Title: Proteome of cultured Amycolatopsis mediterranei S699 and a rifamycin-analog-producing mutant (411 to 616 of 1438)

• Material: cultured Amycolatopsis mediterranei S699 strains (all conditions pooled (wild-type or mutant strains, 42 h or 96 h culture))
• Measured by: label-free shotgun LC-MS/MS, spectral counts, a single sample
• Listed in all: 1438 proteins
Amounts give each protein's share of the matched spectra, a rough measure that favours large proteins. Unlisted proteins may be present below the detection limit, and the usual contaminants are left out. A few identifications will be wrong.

rank	gene	accession	description	amount (%)
411	ribBA	G0G9P6	Riboflavin biosynthesis protein RibBA	0.056
412	RAM_47330	G0FX74	Uncharacterized protein	0.056
413	pyrE	A0A0H3DKW4	Orotate phosphoribosyltransferase	0.056
414	icmF	G0G881	Fused isobutyryl-CoA mutase	0.056
415	AMED_8216	A0A0H3DJQ2	SurA-like protein	0.056
416	AMED_0398	A0A0H3CVZ7	Methyltransferase	0.056
417	RAM_08190	G0FL33	Molybdenum ABC transporter ATPase	0.056
418	AMED_1186	A0A0H3D0F9	ATPase	0.056
419	glmS	A0A0H3CZ44	Glutamine--fructose-6-phosphate aminotransferase [isomerizing]	0.056
420	trxB	A0A0H3CYZ3	Thioredoxin reductase	0.056
421	AMED_0818	A0A0H3CWE7	TNT domain-containing protein	0.054
422	AMED_6718	A0A0H3DFL7	Dihydrofolate synthase	0.054
423	murG	G0G3L9	UDP-N-acetylglucosamine--N-acetylmuramyl-(pentapeptide) pyrophosphoryl-undecaprenol N-acetylglucosamine transferase	0.054
424	AMED_8547	A0A0H3DJ82	DNA excision repair protein	0.054
425	ilvH	G0FPA0	Acetolactate synthase 3 regulatory subunit	0.054
426	RAM_01055	G0G7S1	Aminotransferase	0.054
427	AMED_1299	A0A0H3CXP8	Uncharacterized protein	0.053
428	metE	A0A0H3CVY5	5-methyltetrahydropteroyltriglutamate-homocysteine S-methyltransferase	0.053
429	AMED_8845	A0A0H3DIN3	Uncharacterized protein	0.053
430	AMED_0081	A0A0H3CV50	Putative NADH-flavin reductase	0.053
431	gcvP	G0FSD6	Glycine dehydrogenase (decarboxylating)	0.053
432	glnA2	A0A0H3CY72	Glutamine synthetase-like protein	0.051
433	AMED_3063	A0A0H3D3R0	Nucleotide-diphosphate-sugar epimerase/NmrA family protein	0.051
434	AMED_6901	A0A0H3DD31	Short-chain dehydrogenase/reductase SDR	0.051
435	AMED_0449	A0A0H3CYB1	DUF2505 domain-containing protein	0.051
436	pheS	A0A0H3DAY7	Phenylalanine--tRNA ligase alpha subunit	0.051
437	RAM_43290	G0G198	Metallo-dependent hydrolase	0.051
438	hppA	G0G7I5	K(+)-insensitive pyrophosphate-energized proton pump	0.051
439	adh	A0A0H3CYA7	Alcohol dehydrogenase	0.051
440	glmD	A0A0H3DKP5	Glucosamine-6-phosphate deaminase	0.051
441	glgX	A0A0H3D290	Glycogen debranching enzyme GlgX	0.051
442	AMED_5267	A0A0H3DBQ3	Putative oxygenase subunit protein	0.05
443	RAM_10735	G0G1U1	L-lactate dehydrogenase	0.05
444	poxB	A0A0H3D5K3	Pyruvate dehydrogenase	0.05
445	AMED_2979	A0A0H3D3N8	Putative hydrolase	0.05
446	ppa	A0A0H3DHT1	Inorganic pyrophosphatase	0.05
447	AMED_1648	A0A0H3CZU1	Glutathione peroxidase	0.05
448	rfbB	A0A0H3CXP4	dTDP-glucose 4,6-dehydratase	0.05
449	AMED_0104	A0A0H3CUH1	Short-chain dehydrogenase/reductase SDR	0.05
450	AMED_2583	A0A0H3D4G6	ABC transport system ATP-binding protein	0.05
451	dapD	A0A0H3CY50	2,3,4,5-tetrahydropyridine-2,6-dicarboxylate N-succinyltransferase	0.05
452	treY	A0A0H3D4H3	Maltooligosyl trehalose synthase	0.05
453	prfB	A0A0H3CYA4	Peptide chain release factor 2	0.05
454	trpD	A0A0H3D056	Anthranilate phosphoribosyltransferase	0.05
455	gltD	A0A0H3D1M6	Glutamate synthase (NADPH/NADH) small chain	0.05
456	AMED_7701	A0A0H3DIB0	Peroxiredoxin Q/BCP	0.05
457	RAM_12680	G0G877	ATP/GTP-binding protein	0.05
458	AMED_3240	A0A0H3D317	Terpene synthase	0.05
459	AMED_5010	A0A0H3D737	Carboxymethylenebutenolidase	0.05
460	AMED_0441	A0A0H3CVG5	Putative NADP-dependent oxidoreductase	0.048
461	fruB	A0A0H3D5H8	PTS system, fructose-specific IIA component	0.048
462	hcaD	A0A0H3CV87	Ferredoxin--NAD+ reductase	0.048
463	gcvH	A0A0H3D905	Glycine cleavage system H protein	0.048
464	rpsT	A0A0H3DCH7	30S ribosomal protein S20	0.048
465	AMED_7921	A0A0H3DG01	Acetyl/propionyl-CoA carboxylase, biotin carboxylase subunit fused with biotin carboxyl carrier subunit	0.048
466	AMED_1671	A0A0H3CXW3	ACT domain-containing protein	0.048
467	AMED_4988	A0A0H3DB37	BFN domain-containing protein	0.048
468	pntA	A0A0H3D2X9	Putative NAD(P) transhydrogenase subunit alpha	0.048
469	RAM_05330	G0G4H9	Uncharacterized protein	0.048
470	RAM_46605	G0FS02	Glycerophosphoryl diester phosphodiesterase	0.048
471	RAM_46770	G0FUL4	Uncharacterized protein	0.048
472	AMED_0929	A0A0H3CWR2	Putative oxidoreductase	0.048
473	dxs	A0A0H3D4J3	1-deoxy-D-xylulose-5-phosphate synthase	0.047
474	serB	A0A0H3DFF5	Phosphoserine phosphatase	0.047
475	fabD	A0A0H3CZX8	[acyl-carrier-protein] S-malonyltransferase	0.047
476	hemE	A0A0H3D4L8	Uroporphyrinogen decarboxylase	0.047
477	RAM_00730	G0G6X1	Uncharacterized protein	0.047
478	qor	A0A0H3D504	NADPH:quinone reductase and related Zn-dependent oxidoreductase	0.047
479	RAM_02770	G0FP67	2-oxoglutarate ferredoxin oxidoreductase subunit beta	0.047
480	AMED_8851	A0A0H3DK01	Putative anion-transporting ATPase	0.047
481	RAM_13295	G0G908	Betaine-aldehyde dehydrogenase	0.045
482	pdhC	A0A0H3DL08	Dihydrolipoamide acetyltransferase component of pyruvate dehydrogenase complex	0.045
483	troR	A0A0H3D1Q7	Mn-dependent transcriptional regulator	0.045
484	RAM_16450	G0FPM2	Dihydrodipicolinate synthetase	0.045
485	AMED_6243	A0A0H3DD46	Amino acid adenylation domain-containing protein	0.045
486	RAM_08010	G0FHS3	Methylmalonyl-CoA epimerase	0.045
487	ssuA	A0A0H3DJ91	Periplasmic substrate-binding component of ABC-type sulfonate/nitrate/taurine transport system	0.045
488	AMED_2500	A0A0H3D109	N5,N10-methylenetetrahydromethanopterin reductase-related protein	0.045
489	AMED_6242	A0A0H3DCM8	Non-ribosomal peptide synthetase	0.044
490	rnd	A0A0H3D1D0	Ribonuclease D	0.044
491	RAM_17630	G0FPU4	Beta-lactamase/prolyl oligopeptidase	0.044
492	argD	G0FYJ5	Acetylornithine aminotransferase	0.044
493	mshD	G0FP09	Mycothiol acetyltransferase	0.044
494	AMED_9013	A0A0H3DKH9	DUF1416 domain-containing protein	0.044
495	AMED_8458	A0A0H3DKB5	Beta-lactamase class C	0.044
496	fruK	A0A0H3D6P7	1-phosphofructokinase	0.044
497	AMED_0150	A0A0H3CVM3	Pyridoxamine 5'-phosphate oxidase	0.044
498	rsmH	G0G3M8	Ribosomal RNA small subunit methyltransferase H	0.044
499	AMED_1551	A0A0H3CZK4	Transcriptional accessory protein	0.044
500	hisA	G0G4V1	1-(5-phosphoribosyl)-5-[(5-phosphoribosylamino)methylideneamino] imidazole-4-carboxamide isomerase	0.044
501	murA	A0A0H3DH73	UDP-N-acetylglucosamine 1-carboxyvinyltransferase	0.044
502	rpmG	A0A0H3DB48	50S ribosomal protein L33	0.044
503	RAM_45245	G0G7K5	Uncharacterized protein	0.044
504	mfd	G0FUH4	Transcription-repair-coupling factor	0.044
505	phoH	A0A0H3DCC7	Phosphate starvation-inducible protein PhoH	0.044
506	thrA	A0A0H3DH93	Homoserine dehydrogenase	0.044
507	AMED_2641	A0A0H3D2L1	Two-component system response regulator	0.044
508	RAM_40720	G0FKE2	Acetyl/propionyl-CoA carboxylase, carboxyltransferase subunit	0.042
509	AMED_6235	A0A0H3DAD4	ATP-grasp domain-containing protein	0.042
510	AMED_2688	A0A0H3D4P7	Luciferase family protein	0.042
511	hisS	A0A0H3CWM3	Histidine--tRNA ligase	0.042
512	AMED_4888	A0A0H3DAS8	Short-chain dehydrogenase/reductase	0.042
513	rpsK	A0A0H3CZ12	30S ribosomal protein S11	0.042
514	nadK	A0A0H3DCK9	NAD kinase	0.042
515	dhaA	A0A0H3CVR3	Haloalkane dehalogenase	0.042
516	RAM_00115	G0G5M6	Uncharacterized protein	0.042
517	AMED_3708	A0A0H3D7H6	NADPH:quinone reductase and related Zn-dependent oxidoreductase	0.042
518	mca	A0A0H3DI54	Mycothiol S-conjugate amidase	0.042
519	AMED_1240	A0A0H3CY93	APH/ChoK family kinase	0.042
520	AMED_8429	A0A0H3DGV2	Acyl-CoA dehydrogenase	0.042
521	AMED_9275	A0A0H3DL82	N-ethylammeline chlorohydrolase	0.042
522	murF	A0A0H3DAF0	UDP-N-acetylmuramoyl-tripeptide--D-alanyl-D-alanine ligase	0.041
523	AMED_2567	A0A0H3D269	Fumarate hydratase class I	0.041
524	add	A0A0H3CVL3	Adenosine deaminase	0.041
525	metG	A0A0H3DJT0	Methionine--tRNA ligase	0.041
526	AMED_8583	A0A0H3DJG1	GntR family transcriptional regulator	0.041
527	RAM_04500	G0G1H2	Deoxyribose-phosphate aldolase	0.041
528	AMED_9281	A0A0H3DMQ7	HAD family hydrolase	0.041
529	punA	A0A0H3CVR2	Purine-nucleoside phosphorylase	0.041
530	AMED_2779	A0A0H3D0W8	Nucleotide-binding protein AMED_2779	0.039
531	hisC	A0A0H3CVM8	Putative phenylalanine aminotransferase	0.039
532	AMED_1109	A0A0H3CXX6	Ferritin-like domain-containing protein	0.039
533	RAM_38310	G0FYV8	Hydrolase	0.039
534	RAM_44890	G0G6P7	Uncharacterized protein	0.039
535	O52562	O52562	Putative dNTP-hexose dehydratase	0.039
536	grpE	A0A0H3DME1	Protein GrpE	0.039
537	spoI	A0A0H3CVQ0	Anti-sigma factor antagonist	0.039
538	RAM_09935	G0FXL1	UPF0109 protein RAM_09935	0.039
539	AMED_7747	A0A0H3DEV8	Dihydroxyacetone kinase	0.039
540	AMED_0285	A0A0H3CUY6	Putative oxidoreductase	0.039
541	tatA	G0FY06	Sec-independent protein translocase protein TatA	0.039
542	rpoZ	A0A0H3D2V8	DNA-directed RNA polymerase subunit omega	0.039
543	ispH	G0FNR9	4-hydroxy-3-methylbut-2-enyl diphosphate reductase	0.039
544	AMED_7719	A0A0H3DGW2	Nicotinamidase	0.039
545	AMED_8683	A0A0H3DJP5	Hydrolase	0.039
546	ftsY	A0A0H3D2J8	Signal recognition particle receptor FtsY	0.039
547	msrA	A0A0H3DDF5	Peptide methionine sulfoxide reductase MsrA	0.039
548	rplW	G0FUV0	50S ribosomal protein L23	0.038
549	AMED_6006	A0A0H3DC17	Pseudouridine synthase	0.038
550	hisD	A0A0H3D149	Histidinol dehydrogenase	0.038
551	RAM_11165	G0G3F2	Asparagine synthase	0.038
552	pbp	A0A0H3DJD6	Penicillin binding protein	0.038
553	ddlA	A0A0H3CYW5	D-alanine--D-alanine ligase	0.038
554	RAM_46495	G0FRY0	ABC transporter substrate-binding protein	0.038
555	AMED_8697	A0A0H3DJL7	ATPase component of ABC-type metallic cation transport system	0.038
556	gcdH	A0A0H3D1I6	Glutaryl-CoA dehydrogenase	0.038
557	AMED_3257	A0A0H3D4D3	AB hydrolase-1 domain-containing protein	0.038
558	recA	G0G670	Protein RecA	0.038
559	RAM_03775	G0FXA7	Sugar ABC transporter ATPase	0.038
560	RAM_38015	G0FWN1	Glycosyl transferase	0.038
561	RAM_46490	G0FRX9	ABC transporter substrate-binding protein	0.036
562	rpmC	A0A0H3CWS0	50S ribosomal protein L29	0.036
563	AMED_5764	A0A0H3DBS0	Aldo/keto reductase	0.036
564	AMED_1602	A0A0H3CZA8	Thioredoxin	0.036
565	nuoI	A0A0H3CVN9	NADH-quinone oxidoreductase subunit I	0.036
566	AMED_0420	A0A0H3CUG2	DUF445 domain-containing protein	0.036
567	parB	A0A0H3DLF5	Chromosome partitioning protein ParB	0.036
568	AMED_4565	A0A0H3D5N8	Putative lysyl tRNA synthetase-like protein	0.036
569	AMED_4874	A0A0H3D6K9	Potential 5'-3' exonuclease	0.036
570	AMED_8484	A0A0H3DH10	HSP90 family heat shock protein	0.036
571	AMED_8847	A0A0H3DK30	Endoribonuclease L-PSP	0.036
572	moaB	A0A0H3DHQ3	Molybdenum cofactor biosynthesis protein B	0.036
573	RAM_41470	G0FRJ6	Inosine 5-monophosphate dehydrogenase	0.036
574	AMED_2492	A0A0H3D205	Roadblock/LC7 family protein	0.036
575	RAM_45390	G0G7N2	Uncharacterized protein	0.036
576	RAM_08200	G0FL35	Methyltransferase type 11	0.035
577	proC	A0A0H3CUK5	Pyrroline-5-carboxylate reductase	0.035
578	lysA	A0A0H3DIK4	Diaminopimelate decarboxylase	0.035
579	AMED_6084	A0A0H3DDX3	Beta-lactamase class B	0.035
580	AMED_4338	A0A0H3D662	Putative glutathione S-transferase	0.035
581	ftsX	A0A0H3CWN8	Cell division protein FtsX	0.035
582	murD	A0A0H3DD55	UDP-N-acetylmuramoylalanine--D-glutamate ligase	0.035
583	RAM_42335	G0FWU8	Long-chain-fatty-acid--CoA ligase	0.035
584	RAM_07185	G0G8R5	Uncharacterized protein	0.035
585	nnrD	G0FXA4	Multifunctional fusion protein	0.035
586	leuD	G0FPD8	3-isopropylmalate dehydratase small subunit	0.035
587	AMED_2999	A0A0H3D3Q8	Aldo/keto reductase	0.035
588	RAM_14190	G0FHU9	Uncharacterized protein	0.035
589	AMED_8024	A0A0H3DHW9	ATPase component of ABC-type dipeptide/oligopeptide/nickel transport system	0.035
590	RAM_14580	G0FI27	Uncharacterized protein	0.035
591	ltaA	A0A0H3DM62	Threonine aldolase	0.035
592	AMED_1212	A0A0H3CWK3	DinB family protein	0.035
593	AMED_8008	A0A0H3DHN8	Gram-positive cocci surface proteins LPxTG domain-containing protein	0.035
594	AMED_8678	A0A0H3DJP2	CarD family transcriptional regulator	0.035
595	RAM_06250	G0G731	Uncharacterized protein	0.035
596	RAM_35650	G0G3V5	Alpha/beta hydrolase	0.035
597	purQ	G0FRW4	Phosphoribosylformylglycinamidine synthase subunit PurQ	0.033
598	AMED_7548	A0A0H3DF04	Sarcosine dehydrogenase	0.033
599	RAM_42695	G0FZ39	Uncharacterized protein	0.033
600	AMED_1287	A0A0H3D0S2	Integral membrane protein	0.033
601	glmM	A0A0H3CW62	Phosphoglucosamine mutase	0.033
602	folD	A0A0H3CXG9	Bifunctional protein FolD	0.033
603	phhB	A0A0H3DGD3	4a-hydroxytetrahydrobiopterin dehydratase	0.033
604	dacB	A0A0H3DL58	D-alanyl-D-alanine carboxypeptidase	0.033
605	RAM_09770	G0FXH8	Uricase	0.033
606	AMED_1026	A0A0H3CY46	Ferredoxin	0.033
607	parA	A0A0H3DAU9	Chromosome partitioning protein ParA	0.033
608	RAM_13450	G0G9B9	L-carnitine dehydratase/bile acid-inducible protein F	0.033
609	rpmB	A0A0H3CY37	50S ribosomal protein L28	0.033
610	RAM_01250	G0G7W0	Patatin-like phospholipase	0.033
611	RAM_00800	G0G6Y5	Uncharacterized protein	0.033
612	argH	A0A0H3DCL9	Argininosuccinate lyase	0.033
613	RAM_31305	G0G0K1	Dipeptidyl aminopeptidase/acylaminoacyl-peptidase	0.033
614	RAM_41480	G0FRJ8	PhoH-like ATPase	0.033
615	RAM_43160	G0G172	Long-chain-fatty-acid--CoA ligase	0.032
616	AMED_7771	A0A0H3DIH8	Diol dehydratase	0.032